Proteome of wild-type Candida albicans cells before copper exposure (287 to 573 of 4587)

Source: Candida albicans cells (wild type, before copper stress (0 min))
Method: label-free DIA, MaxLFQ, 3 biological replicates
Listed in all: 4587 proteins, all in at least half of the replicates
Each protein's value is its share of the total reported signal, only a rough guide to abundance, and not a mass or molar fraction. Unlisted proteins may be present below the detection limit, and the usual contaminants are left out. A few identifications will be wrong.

| gene name | name | amount (%) |
| --- | --- | --- |
| COX13 | Cytochrome c oxidase subunit | 0.048 |
| CAALFM_C204170CA | Uncharacterized protein | 0.048 |
| PHO88 | Pho88p | 0.048 |
| MVD | Diphosphomevalonate decarboxylase | 0.048 |
| QCR8 | Cytochrome b-c1 complex subunit 8, mitochondrial | 0.047 |
| CAALFM_C602330WA | Uncharacterized protein | 0.047 |
| GUA1 | GMP synthase [glutamine-hydrolyzing] | 0.047 |
| ERG20 | Farnesyl pyrophosphate synthase | 0.047 |
| GCD11 | Eukaryotic translation initiation factor 2 subunit gamma | 0.046 |
| YHB1 | Flavohemoprotein | 0.046 |
| RCT1 | Rct1p | 0.046 |
| PST3 | NAD(P)H quinone oxidoreductase PST3 | 0.046 |
| KGD2 | dihydrolipoyllysine-residue succinyltransferase | 0.046 |
| SGT2 | Sgt2p | 0.046 |
| CAALFM_C101530CA | arginine--tRNA ligase | 0.045 |
| FUM12 | fumarate hydratase | 0.045 |
| CAALFM_C201690WA | Uncharacterized protein | 0.045 |
| URA2 | Pyrimidine-specific carbamoyl phosphate synthase-aspartate carbamoyl transferase | 0.045 |
| CAALFM_C304590WA | RNA-binding protein | 0.045 |
| ARC1 | Arc1p | 0.044 |
| ERG6 | Sterol 24-C-methyltransferase | 0.044 |
| ADE12 | Adenylosuccinate synthetase | 0.044 |
| GPD2 | Glycerol-3-phosphate dehydrogenase [NAD(+)] 2 | 0.044 |
| MTS1 | Sphingolipid C9-methyltransferase | 0.044 |
| DPS1-1 | Aspartate--tRNA ligase, cytoplasmic | 0.043 |
| GUS1 | glutamate--tRNA ligase | 0.043 |
| ALA1 | Alanine--tRNA ligase | 0.043 |
| CAALFM_C111860WA | K Homology domain-containing protein | 0.043 |
| SHM1 | Serine hydroxymethyltransferase | 0.043 |
| ALI1 | NADH dehydrogenase [ubiquinone] iron-sulfur protein 3, mitochondrial | 0.043 |
| HCR1 | Eukaryotic translation initiation factor 3 subunit J | 0.043 |
| ADO1 | Adenosine kinase | 0.043 |
| TOM70 | Protein channel | 0.042 |
| CAALFM_C702100WA | Peptidase M24 domain-containing protein | 0.042 |
| THS1 | Threonine--tRNA ligase, cytoplasmic | 0.042 |
| VAS1 | valine--tRNA ligase | 0.042 |
| POL30 | DNA sliding clamp PCNA | 0.042 |
| HET1 | Het1p | 0.041 |
| HSP12 | Hsp12p | 0.041 |
| MRT4 | Ribosome assembly factor mrt4 | 0.04 |
| CAALFM_C207630CA | Ribosome maturation protein SDO1/SBDS N-terminal domain-containing protein | 0.04 |
| NIP1 | Eukaryotic translation initiation factor 3 subunit C | 0.04 |
| CDC60 | leucine--tRNA ligase | 0.04 |
| BAT22 | Branched-chain-amino-acid aminotransferase | 0.04 |
| ARO2 | Chorismate synthase | 0.04 |
| GRP2 | Putative NADPH-dependent methylglyoxal reductase GRP2 | 0.039 |
| CAALFM_C603380WA | K Homology domain-containing protein | 0.039 |
| MMD1 | Isoleucine biosynthesis protein | 0.039 |
| CPR3 | Peptidyl-prolyl cis-trans isomerase | 0.039 |
| CMD1 | Calmodulin | 0.039 |
| LYS12 | homoisocitrate dehydrogenase | 0.039 |
| ATP20 | F1F0 ATP synthase subunit g | 0.038 |
| PHR2 | pH-responsive protein 2 | 0.038 |
| CAALFM_C112280CA | Large ribosomal subunit protein mL50 | 0.038 |
| GUK1 | Guanylate kinase | 0.038 |
| CAALFM_C604250WA | Cytochrome c oxidase subunit | 0.038 |
| YRB1 | Ran GTPase-binding protein | 0.038 |
| ELF1 | Elf1p | 0.037 |
| RLI1 | Translation initiation factor RLI1 | 0.037 |
| TYS1 | Tyrosine--tRNA ligase | 0.037 |
| RHO1 | GTP-binding protein RHO1 | 0.037 |
| TFP1 | V-type proton ATPase catalytic subunit A | 0.037 |
| GLC7 | Serine/threonine-protein phosphatase | 0.037 |
| TIF5 | Translation initiation factor eIF5 | 0.037 |
| CAF20 | Cap-associated protein CAF20 | 0.037 |
| CAALFM_C301610WA | NAD-dependent epimerase/dehydratase domain-containing protein | 0.037 |
| FAA4 | Long-chain fatty acid-CoA ligase | 0.036 |
| ILV6 | Acetolactate synthase regulatory subunit | 0.036 |
| CAT1 | Peroxisomal catalase | 0.036 |
| MCI4 | NADH dehydrogenase [ubiquinone] 1 alpha subcomplex subunit MCI4 | 0.036 |
| HSP70 | Heat shock protein HSP70 | 0.036 |
| MCR1 | NADH-cytochrome b5 reductase 2 | 0.035 |
| GFA1 | Glutamine--fructose-6-phosphate aminotransferase [isomerizing] | 0.035 |
| LYS22 | homocitrate synthase | 0.035 |
| CLU1 | Clustered mitochondria protein homolog | 0.035 |
| CAALFM_CR09240CA | Protein PBDC1 homolog | 0.035 |
| ERF1 | Translation termination factor eRF1 | 0.035 |
| ARO8 | aromatic-amino-acid transaminase | 0.035 |
| FRS1 | Phenylalanine--tRNA ligase beta subunit | 0.035 |
| CCT7 | T-complex protein 1 subunit eta | 0.034 |
| CAALFM_C204790CA | Mitochondrial 37S ribosomal protein MRP51 | 0.034 |
| HOM2 | Aspartate-semialdehyde dehydrogenase | 0.034 |
| CCT6 | T-complex protein 1 subunit zeta | 0.034 |
| GLN1 | Glutamine synthetase | 0.034 |
| TIM44 | Mitochondrial import inner membrane translocase subunit TIM44 | 0.034 |
| MES1 | methionine--tRNA ligase | 0.034 |
| RPG1A | Eukaryotic translation initiation factor 3 subunit A | 0.034 |
| DAK2 | Dihydroxyacetone kinase | 0.034 |
| NDE1 | NADH:ubiquinone reductase (non-electrogenic) | 0.034 |
| ILV2 | Acetolactate synthase | 0.034 |
| PCK1 | Phosphoenolpyruvate carboxykinase (ATP) | 0.034 |
| CAALFM_C306160CA/NSA2 | Ribosome biogenesis protein C3_06160C_A | 0.034 |
| TIF34 | Eukaryotic translation initiation factor 3 subunit I | 0.034 |
| XYL2 | L-iditol 2-dehydrogenase | 0.034 |
| PFK2 | ATP-dependent 6-phosphofructokinase | 0.033 |
| SUI1 | Translation initiation factor eIF1 | 0.033 |
| NUO2 | NADH-ubiquinone oxidoreductase subunit NUO2 | 0.033 |
| PRT1 | Eukaryotic translation initiation factor 3 subunit B | 0.033 |
| LYS21 | homocitrate synthase | 0.033 |
| ADE13 | Adenylosuccinate lyase | 0.033 |
| LYS1 | Saccharopine dehydrogenase [NAD(+), L-lysine-forming] | 0.033 |
| VMA2 | V-type proton ATPase subunit B | 0.033 |
| MIS12 | Mis12p | 0.033 |
| MDG1 | Mdg1p | 0.033 |
| NAD5 | NADH-ubiquinone oxidoreductase chain 5 | 0.033 |
| ARX1 | Probable metalloprotease ARX1 | 0.032 |
| PFK1 | ATP-dependent 6-phosphofructokinase | 0.032 |
| CAALFM_C401840CA | Dienelactone hydrolase domain-containing protein | 0.032 |
| URA7 | CTP synthase | 0.032 |
| ACH1 | Acetyl-CoA hydrolase | 0.032 |
| FUN12 | Eukaryotic translation initiation factor 5B | 0.032 |
| NUO3 | Uncharacterized protein | 0.032 |
| NDH51 | NADH dehydrogenase [ubiquinone] flavoprotein 1, mitochondrial | 0.031 |
| TIM9 | Mitochondrial import inner membrane translocase subunit TIM9 | 0.031 |
| GYP7 | Oxidant-induced cell-cycle arrest protein 5 | 0.031 |
| CAALFM_C500150CA | Importin subunit alpha | 0.031 |
| GCV3 | Glycine cleavage system H protein | 0.031 |
| CAALFM_C306750WA | Translocon subunit | 0.031 |
| AAT1 | Aspartate transaminase | 0.031 |
| NUC2 | Nuc2p | 0.031 |
| SUI3 | Translation initiation factor eIF2 subunit beta | 0.031 |
| NPL3 | mRNA-binding protein | 0.031 |
| VMA4 | H(+)-transporting V1 sector ATPase subunit E | 0.031 |
| CAALFM_C504910WA | rRNA-processing protein EFG1 | 0.031 |
| THR4 | Threonine synthase | 0.031 |
| NUM11 | PH domain-containing protein | 0.03 |
| TIF4631 | Translation initiation factor eIF4G | 0.03 |
| SUP35 | Eukaryotic peptide chain release factor GTP-binding subunit | 0.03 |
| PRX1 | Thioredoxin peroxidase | 0.03 |
| CAALFM_C601560WA | Uncharacterized protein | 0.03 |
| GLX3 | Glyoxalase 3 | 0.03 |
| NAP1 | Nucleosome assembly protein 1 | 0.03 |
| SER1 | Phosphoserine aminotransferase | 0.03 |
| GLY1 | low-specificity L-threonine aldolase | 0.03 |
| ACP12 | Acyl carrier protein | 0.029 |
| YCP4 | NAD(P)H quinone oxidoreductase YCP4 | 0.029 |
| GAD1 | Glutamate decarboxylase | 0.029 |
| ERG11 | Lanosterol 14-alpha demethylase | 0.029 |
| DBP5 | ATP-dependent RNA helicase DBP5 | 0.029 |
| CCT2 | CCT-beta | 0.029 |
| RPC10 | DNA-directed RNA polymerase core subunit | 0.029 |
| PGM2 | phosphoglucomutase (alpha-D-glucose-1,6-bisphosphate-dependent) | 0.029 |
| SUI2 | Eukaryotic translation initiation factor 2 subunit alpha | 0.029 |
| SAR1 | Small COPII coat GTPase SAR1 | 0.029 |
| CCC1 | Ccc1p | 0.029 |
| RPL29 | Large ribosomal subunit protein eL29 | 0.029 |
| CAALFM_C103940WA | Succinate dehydrogenase [ubiquinone] cytochrome b small subunit | 0.029 |
| SEC14 | SEC14 cytosolic factor | 0.029 |
| CAALFM_CR06530WA | Programmed cell death protein 5 | 0.028 |
| RPN2 | 26S proteasome regulatory subunit RPN2 | 0.028 |
| CAALFM_C302180CA | Deoxyhypusine synthase | 0.028 |
| ATP19 | F1F0 ATP synthase subunit k | 0.028 |
| PYC2 | Pyruvate carboxylase | 0.028 |
| RPT6 | 26S proteasome regulatory subunit 8 homolog | 0.028 |
| SMT3 | SUMO family protein | 0.028 |
| SEC22 | Protein transport protein SEC22 | 0.027 |
| RNR21 | Ribonucleotide-diphosphate reductase subunit | 0.027 |
| CAALFM_C402780WA | T-complex protein 1 subunit delta | 0.027 |
| ADE5:7 | Bifunctional aminoimidazole ribotide synthase/glycinamide ribotide synthase | 0.027 |
| SUR7 | Protein SUR7 | 0.027 |
| RPC40 | DNA-directed RNA polymerases I and III subunit RPAC1 | 0.027 |
| STI1 | Hsp90 cochaperone | 0.027 |
| CAALFM_C101010WA | NADH dehydrogenase [ubiquinone] iron-sulfur protein 4, mitochondrial | 0.027 |
| UGP1 | UTP--glucose-1-phosphate uridylyltransferase | 0.027 |
| CCT5 | T-complex protein 1 subunit epsilon | 0.027 |
| PMI1 | Mannose-6-phosphate isomerase | 0.026 |
| HGT7 | Hgt7p | 0.026 |
| LYS9 | Saccharopine dehydrogenase [NADP(+), L-glutamate-forming] | 0.026 |
| MDH1 | Malate dehydrogenase, cytoplasmic | 0.026 |
| ZPR1 | Zinc finger-containing protein | 0.026 |
| CAALFM_C200400CA | Uncharacterized protein | 0.026 |
| CAALFM_C701160CA | Ribosomal protein/NADH dehydrogenase domain-containing protein | 0.026 |
| NOG1 | Nucleolar GTP-binding protein 1 | 0.026 |
| RPT4 | Proteasome regulatory particle base subunit | 0.026 |
| CAALFM_CR04300WA | tRNA (Cytosine-5-)-methyltransferase | 0.026 |
| CAALFM_C500030WA | Mitochondrial 54S ribosomal protein MRPL1 | 0.026 |
| GSC1 | 1,3-beta-glucan synthase | 0.026 |
| CBR1 | NADH-cytochrome b5 reductase 1 | 0.026 |
| CAALFM_C205760CA | NADH dehydrogenase [ubiquinone] 1 alpha subcomplex subunit 1 | 0.026 |
| IDI1 | Isopentenyl-diphosphate delta-isomerase | 0.026 |
| CAALFM_C102650WA | Uncharacterized protein | 0.025 |
| GIM5 | Gim5p | 0.025 |
| YHM1 | Mitochondrial thiamine pyrophosphate carrier 1 | 0.025 |
| SOD3 | Superoxide dismutase | 0.025 |
| RDI1 | Rho GDP-dissociation inhibitor | 0.025 |
| RMS1 | Ribosomal lysine N-methyltransferase 4 | 0.025 |
| GBP2 | Single-stranded telomeric DNA-binding/mRNA-binding protein | 0.025 |
| NUO1 | Nuo1p | 0.025 |
| CAALFM_C207550WA | Uncharacterized protein | 0.025 |
| SIS1 | Type II HSP40 co-chaperone | 0.025 |
| MEU1 | S-methyl-5'-thioadenosine phosphorylase | 0.025 |
| LIA1 | Deoxyhypusine hydroxylase | 0.025 |
| NTF2 | Nuclear transport factor 2 | 0.024 |
| CAALFM_C203560CA | Large ribosomal subunit protein mL38 | 0.024 |
| ARO1 | Pentafunctional AROM polypeptide | 0.024 |
| CAALFM_C303340CA | NADH dehydrogenase [ubiquinone] iron-sulfur protein 5 | 0.024 |
| HMT1 | Protein-arginine omega-N methyltransferase | 0.024 |
| MRP7 | Large ribosomal subunit protein bL27m | 0.024 |
| DBP3 | ATP-dependent RNA helicase DBP3 | 0.024 |
| SVF1 | Ceramide-binding protein SVF1 | 0.024 |
| HAS1 | ATP-dependent RNA helicase HAS1 | 0.024 |
| ACO2 | Aconitate hydratase, mitochondrial | 0.024 |
| ADE6 | Phosphoribosylformylglycinamidine synthase | 0.024 |
| MEF1 | Elongation factor G, mitochondrial | 0.024 |
| URA6 | Uridylate kinase | 0.024 |
| CAALFM_C701230CA | Uncharacterized protein | 0.024 |
| CAALFM_C110470WA | Small ribosomal subunit protein uS5m | 0.024 |
| ZWF1 | Glucose-6-phosphate 1-dehydrogenase | 0.024 |
| PAM18 | Mitochondrial import inner membrane translocase subunit TIM14 | 0.024 |
| SEC21 | Coatomer subunit gamma | 0.023 |
| CCT3 | T-complex protein 1 subunit gamma | 0.023 |
| LHP1 | Lhp1p | 0.023 |
| GCN1 | Gcn1p | 0.023 |
| RPN8 | 26S proteasome regulatory subunit RPN8 | 0.023 |
| TIM50 | Mitochondrial import inner membrane translocase subunit TIM50 | 0.023 |
| GLN4 | glutamine--tRNA ligase | 0.023 |
| ACP1 | Acyl carrier protein | 0.023 |
| RPL7 | Rpl7p | 0.023 |
| CAALFM_C112610WA | Mitochondrial 54S ribosomal protein YmL15 | 0.023 |
| NOP15 | rRNA-binding ribosome biosynthesis protein | 0.023 |
| CAALFM_C703270WA | Uncharacterized protein | 0.023 |
| PRE6 | Proteasome subunit alpha type | 0.023 |
| NCE102 | Non-classical export protein 102 | 0.023 |
| RPF2 | Ribosome production factor 2 homolog | 0.022 |
| RPS30 | Small ribosomal subunit protein eS30 | 0.022 |
| FMA1 | Fma1p | 0.022 |
| GIS2 | mRNA-binding translational activator | 0.022 |
| SEC2 | Rab guanine nucleotide exchange factor SEC2 | 0.022 |
| NOC2 | mRNA-binding ribosome synthesis protein | 0.022 |
| CAALFM_C404970CA | MICOS complex subunit MIC10 | 0.022 |
| RVB1 | RuvB-like helicase 1 | 0.022 |
| CAALFM_C604560WA | Probable electron transfer flavoprotein subunit alpha | 0.022 |
| RMD9 | RNA-binding protein RMD9, mitochondrial | 0.022 |
| CAALFM_CR07020WA | Thiosulfate sulfurtransferase | 0.022 |
| PDX1 | Dihydrolipoamide dehydrogenase-binding protein of pyruvate dehydrogenase complex | 0.022 |
| HTA1 | Histone H2A.1 | 0.022 |
| NOP7 | Pescadillo homolog | 0.022 |
| MIC60 | MICOS complex subunit MIC60 | 0.022 |
| FESUR1 | Fesur1p | 0.022 |
| TRP4 | Anthranilate phosphoribosyltransferase | 0.022 |
| CCT8 | CCT-theta | 0.022 |
| CAALFM_CR09510CA | Probable electron transfer flavoprotein subunit beta | 0.022 |
| PHR1 | pH-responsive protein 1 | 0.021 |
| HNT1 | Adenosine 5'-monophosphoramidase HNT1 | 0.021 |
| TRP5 | Tryptophan synthase | 0.021 |
| SLR1 | Slr1p | 0.021 |
| PFY1 |  | 0.021 |
| CAR1 | Arginase | 0.021 |
| DPM1 | Dolichol-phosphate mannosyltransferase subunit 1 | 0.021 |
| CCP1 | Cytochrome c peroxidase, mitochondrial | 0.021 |
| CIC1 | Cic1p | 0.021 |
| GPD1 | Glycerol-3-phosphate dehydrogenase [NAD(+)] | 0.021 |
| FDH1 | Formate dehydrogenase | 0.021 |
| CAALFM_C701740CA | Golgi SNAP receptor complex member 1 | 0.021 |
| DRG1 | GTP-binding protein | 0.021 |
| CAALFM_C406210CA | RNA-binding GTPase | 0.021 |
| CAALFM_C101910WA | Uncharacterized protein | 0.021 |
| RNR1 | Ribonucleoside-diphosphate reductase | 0.021 |
| GLK1 | Phosphotransferase | 0.021 |
| OLE1 | Acyl-CoA desaturase | 0.021 |
| CDC10 | Cell division control protein 10 | 0.02 |
| NFS1 | Cysteine desulfurase, mitochondrial | 0.02 |
| CAALFM_C600550WA | Mitochondrial 37S ribosomal protein PET123 | 0.02 |
| URA5 | orotate phosphoribosyltransferase | 0.02 |
| MCM2 | DNA replication licensing factor MCM2 | 0.02 |
| CAALFM_C701030CA | mRNA-binding protein | 0.02 |
| SEC61 | Protein transport protein SEC61 subunit alpha | 0.02 |
| CAALFM_C201070WA | DNA-directed RNA polymerase I subunit | 0.02 |
| RIM1 | Single-stranded DNA-binding protein | 0.02 |
| YTM1 | Ribosome biogenesis protein YTM1 | 0.02 |
| PUT2 | Multifunctional fusion protein | 0.02 |
| CAALFM_C302190CA | NADH dehydrogenase [ubiquinone] 1 alpha subcomplex subunit | 0.02 |
| CAALFM_C102430CA | Eukaryotic translation initiation factor 2A | 0.02 |
| CAALFM_C113190WA | TMEM205-like domain-containing protein | 0.02 |
| GLC3 | 1,4-alpha-glucan-branching enzyme | 0.02 |
| RLP24 | Ribosome biogenesis protein RLP24 | 0.02 |
| CAALFM_C202710CA | Ribosomal RNA-processing protein 7 | 0.02 |
| CAALFM_C502660CA | JAB1/MPN/MOV34 metalloenzyme domain-containing protein | 0.02 |
| CAALFM_C207540WA | Uncharacterized protein | 0.02 |
| TAF14 | TATA-binding protein-associated factor | 0.02 |
| SAC6 | Fimbrin | 0.02 |
| CAALFM_C300450CA | Large ribosomal subunit protein uL2m | 0.02 |
| SSH1 | Ssh1p | 0.02 |
| CSI2 | Csi2p | 0.02 |
| CDC12 | Septin | 0.02 |
| SKP1 | E3 ubiquitin ligase complex SCF subunit | 0.02 |
| CAALFM_C109020WA | 4Fe-4S ferredoxin-type domain-containing protein | 0.02 |